**FAHD2A Fumarylacetoacetate hydrolase domain containing 2A, Felis catus**

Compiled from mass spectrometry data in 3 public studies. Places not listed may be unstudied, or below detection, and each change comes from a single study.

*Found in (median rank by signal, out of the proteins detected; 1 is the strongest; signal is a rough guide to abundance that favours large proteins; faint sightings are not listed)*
- connective tissue; no. 410 of 1800 (1 study)
- renal cortex; no. 520 of 2600 (1 study)
- renal medulla; no. 560 of 2400 (1 study)
- oocytes; no. 700 of 3200 (1 study)
- skeletal muscle; no. 670 of 2100 (1 study)